Kif13a Kinesin-like protein KIF13A in Mus musculus

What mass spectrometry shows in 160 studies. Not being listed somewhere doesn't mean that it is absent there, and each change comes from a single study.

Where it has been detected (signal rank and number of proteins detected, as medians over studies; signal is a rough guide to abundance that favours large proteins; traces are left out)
* tendon [#94 of 3600 (1 study)]
* muscle-tendon junction [#790 of 3400 (1 study)]
* small intestine epithelium [#1300 of 4900 (1 study)]
* muscle [#1400 of 3500 (1 study)]
* colon epithelial cells [#2000 of 7300 (2 studies, 1500 to 2500)]
* astrocytes [#1900 of 6400 (2 studies, 1800 to 2000)]
* heart left ventricle [#1700 of 4700 (2 studies, 1200 to 2100)]
* Purkinje cells [#1300 of 2600 (1 study)]
* glomeruli [#2600 of 9700 (1 study)]
* intestine [#2400 of 7800 (2 studies, 1200 to 3500)]
* right atrium [#2000 of 5500 (2 studies, 1800 to 2200)]
* subcutaneous adipose tissue [#2600 of 8700 (1 study)]
* visceral adipose tissue [#2600 of 8700 (1 study)]
* left atrium [#2100 of 5300 (2 studies, 1900 to 2200)]
* cortical GFP-negative cells [#2000 of 4700 (1 study)]
* thoracic aorta [#2700 of 7900 (1 study)]
* stomach [#2700 of 7700 (3 studies, 930 to 4800)]
* right ventricle [#2200 of 4900 (2 studies, 2000 to 2300)]
* kidney [#2400 of 6000 (7 studies, 830 to 6600)]
* left ventricle [#2200 of 4900 (3 studies, 2200 to 2400)]
* brain endothelial cells [#2700 of 7200 (1 study)]
* kidney glomerulus [#3000 of 8800 (1 study)]
* heart [#2300 of 4800 (16 studies, middle half 1800 to 3000)]
* tenocytes [#2700 of 6200 (1 study)]
* cerebral cortex [#2900 of 7100 (2 studies, 1800 to 4000)]
* sciatic nerve [#2700 of 6400 (3 studies, 2100 to 2900)]
* gastric epithelial cells [#2300 of 4400 (1 study)]
* colon epithelium (Mus musculus with Citrobacter rodentium) [#2800 of 6300 (1 study)]
* pancreas [#3000 of 7000 (3 studies, 1600 to 5400)]
* MH22a cells [#2800 of 6300 (1 study)]
* intestinal epithelial cells [#3100 of 7300 (1 study)]
* colon [#3100 of 7500 (5 studies, 1300 to 5700)]
* alveolar macrophages [#2300 of 4000 (1 study)]
* epididymal white adipose tissue [#2600 of 4800 (3 studies, 1100 to 4700)]
* liver [#2900 of 5900 (33 studies, middle half 2500 to 3700)]
* lung [#3000 of 6300 (14 studies, middle half 2200 to 3600)]
* embryonic fibroblasts [#3300 of 6900 (5 studies, 2000 to 5400)]
* IMG microglial cells [#3500 of 7700 (2 studies, 3100 to 3900)]
* diaphragm [#3100 of 6100 (1 study)]
* sublingual gland [#2500 of 3900 (1 study)]
* intestinal crypts [#2600 of 4100 (1 study)]
* cortical astrocytes [#3300 of 6500 (1 study)]
* dorsal root ganglion [#3800 of 8800 (2 studies, 3700 to 4000)]
* submandibular gland [#2700 of 3900 (1 study)]
* brown adipose tissue [#3400 of 6100 (2 studies, 2800 to 3900)]
* lineage-negative bone marrow cells [#2800 of 4000 (1 study)]
* spinal cord macrophages [#4000 of 8400 (1 study)]
* nucleus pulposus [#2800 of 4300 (1 study)]
* retina [#3800 of 7500 (2 studies, 2700 to 4800)]
* spleen [#3900 of 7800 (6 studies, 610 to 5300)]
* pancreatic islets [#3700 of 7200 (2 studies, 2000 to 5400)]
* aorta [#3000 of 4600 (2 studies, 2900 to 3100)]
* cardiac outflow tract [#3500 of 6200 (1 study)]
* hepatocytes [#3700 of 7100 (2 studies, 3500 to 3900)]
* brain [#4000 of 7800 (5 studies, 880 to 7300)]
* embryonic stem cells [#3400 of 5700 (7 studies, 2200 to 5600)]
* cerebellum [#3700 of 6500 (2 studies, 2600 to 4800)]
* bone marrow-derived macrophages [#3800 of 6500 (3 studies, 2900 to 4200)]
* NIH-3T3 cells [#3600 of 5700 (1 study)]
* MII oocytes [#3500 of 5200 (2 studies, 3400 to 3500)]
* lung fibroblasts [#4000 of 7100 (1 study)]
* CD8+ T cells [#4300 of 7700 (2 studies, 3700 to 5000)]
* mIMCD3 cells [#3700 of 5500 (1 study)]
* large intestine [#4300 of 7300 (1 study)]
* microglia [#4000 of 6300 (3 studies, 1700 to 4100)]
* adipose tissue [#4200 of 6500 (1 study)]
* embryo head [#4500 of 7400 (1 study)]
* mini-oocytes [#4100 of 6000 (1 study)]
* Hepa 1-6 cells [#4700 of 7800 (1 study)]
* immortalized bone marrow-derived macrophages [#4300 of 6300 (1 study)]
* NSC-34 cells [#4400 of 6300 (1 study)]
* gonadal adipose tissue [#4400 of 6400 (1 study)]
* spermatocytes [#4700 of 7000 (1 study)]
* ovary [#5000 of 7900 (1 study)]
* small intestine [#4600 of 6900 (1 study)]
* muscle stem cells [#4700 of 6900 (1 study)]
* striatum [#5600 of 8800 (1 study)]
* blood progenitor cells [#5400 of 8300 (1 study)]
* gonadal white adipocytes [#5300 of 7600 (1 study)]
* hepatoma cells [#5700 of 8600 (1 study)]
* fibroblasts [#5500 of 7900 (1 study)]

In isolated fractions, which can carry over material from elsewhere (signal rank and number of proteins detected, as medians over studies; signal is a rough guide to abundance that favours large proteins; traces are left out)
* lung, extracellular vesicles [#380 of 3600 (1 study)]
* heart left ventricle, soluble fraction [#1100 of 5500 (1 study)]
* bone marrow, cytoplasm [#2000 of 7300 (1 study)]

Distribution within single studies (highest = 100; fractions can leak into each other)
* paw skin 100, sciatic nerve 45, dorsal root ganglion 17, dorsal spinal cord 5

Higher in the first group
* mouse CD8 T cells activated and expanded in culture for 8 days; Dot1l knockout vs wild type: 1.6-fold (n=4)
* decellularized extracellular matrix of colon from mice; DSS colitis day 80 vs healthy: 3.2-fold (n=5)
* EpCAM+ colonic epithelial cells sorted from distal colon of C57BL/6 mice; C. rodentium-attached vs non-attached cells, wild-type infection at 6 dpi: 1.6-fold (n=3)
* corpus callosum of mice; lysolecithin lesion at 7 dpi vs no injection: 1.6-fold (n=4)
* corpus callosum of mice; lysolecithin lesion at 14 dpi vs no injection: 1.7-fold (n=5)
* mouse embryonic fibroblasts and early iPSC colonies during reprogramming with Yamanaka factors; day 3 vs day 0 of reprogramming, wild-type: 2.1-fold (n=3)
* mouse embryonic fibroblasts and early iPSC colonies during reprogramming with Yamanaka factors; day 3 vs day 0 of reprogramming, CYLD-deficient: 1.8-fold (n=3)
* immortalized mouse embryonic fibroblasts; Lonp1 siRNA knockdown vs non-targeting siRNA, both in Clpp knockout cells: quantified only in CLPP KO + LONP1 KD (n=3)
* mouse EPP2 pancreatic cancer cells with doxycycline-induced Cas9; Elp3 knockout vs control, both with 50 nM rapamycin: 1.6-fold (n=5)
* mouse EPP2 pancreatic cancer cells with doxycycline-induced Cas9; 50 nM rapamycin (40 h) vs DMSO in Elp3 knockout cells: 1.5-fold (n=5)
* mouse MH22a hepatoma cells; tirapazamine-resistant subline (kept in 5 µM tirapazamine) vs parental line: 1.3-fold (n=3)

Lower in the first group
* brain of C57BL/6J mice; 4 weeks vs 1 week of age: 1.6-fold (n=9)
* decellularized extracellular matrix of colon from mice; DSS colitis day 10 vs healthy: 1.8-fold (n=5)
* mouse embryonic fibroblasts and early iPSC colonies during reprogramming with Yamanaka factors; CYLD-deficient vs wild-type, day 4 of reprogramming: 1.8-fold (n=3)
* immortalized mouse embryonic fibroblasts; Clpp knockout vs control, both with non-targeting siRNA: quantified only in control (n=3)
* immortalized mouse embryonic fibroblasts; Lonp1 siRNA knockdown (48 h) vs non-targeting siRNA: quantified only in control (n=3)
* heart tissue of mice; heterozygous Chchd10 mutant knock-in vs wild type: 1.3-fold (n=4)
* heart of young mice; cardiac-specific Cox10 knockout vs wild type: 1.6-fold (n=5)
* liver of mice; liver-specific Lonp1 knockout vs wild type: 1.8-fold (n=3)
* quiescent primary lung fibroblasts from mice, grown to confluence in culture; 450 mOsm/l medium vs 350 mOsm/l control, both at 37 °C: 1.4-fold (n=2)
* mouse embryonic fibroblast (MEF) cells; osmotic stress (sucrose 450 mosm/L, 24 h) vs control medium, both mock transfected: 1.8-fold (n=5)
* sorted male germ cells from mouse testis; zygotene vs leptotene spermatocytes: 2.3-fold (n=3)

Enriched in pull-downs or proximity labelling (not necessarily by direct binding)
* pull-downs with biotinylated peptides from sciatic nerve axoplasm of mice; R3 peptide pull-down vs A3 control peptide pull-down: quantified only in R3 peptide (n=3)

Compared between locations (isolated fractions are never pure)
* Mus musculus; GFP-positive interneurons vs GFP-negative cells, both sham: 1.9-fold higher (n=6)
* Mus musculus; dorsal spinal cord vs dorsal root ganglia: 3.3-fold lower (n=6)
* soleus muscle of mice, dissected into parts; tendon vs muscle-tendon junction: 7.8-fold higher (n=4)

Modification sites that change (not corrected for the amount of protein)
* S1481 phosphorylation (Q9EQW7): mouse 3T3-L1 adipocytes differentiated in culture; dexamethasone vs untreated, both unstimulated: 1.9-fold lower (n=4)
* S1600 phosphorylation (Q9EQW7): mouse Ba/F3 pro-B cells expressing JAK2; JAK2 V617F vs wild-type JAK2, both untreated: quantified only in WT untreated (n=4)
* S1650 phosphorylation (Q9EQW7): mouse Ba/F3 pro-B cells expressing JAK2; EPO vs untreated, wild-type JAK2: 1.5-fold higher (n=4)
* S1650 phosphorylation (Q9EQW7): mouse Ba/F3 pro-B cells expressing JAK2 V617F; Ybx1 shRNA knockdown vs non-targeting shRNA: 1.6-fold lower (n=4)
* S636 phosphorylation (Q9EQW7): quiescent primary lung fibroblasts from mice, grown to confluence in culture; 32 °C vs 37 °C, both in 350 mOsm/l medium: 1.6-fold higher (n=2)
* T1717 phosphorylation (Q9EQW7): 3T3-L1 adipocytes differentiated in culture from fibroblasts; insulin stimulation vs no insulin, both untreated: quantified only in control insulin (n=4)
* T1717 phosphorylation (Q9EQW7): mouse 3T3-L1 adipocytes differentiated in culture; dexamethasone vs untreated, both insulin-stimulated: 1.9-fold lower (n=4)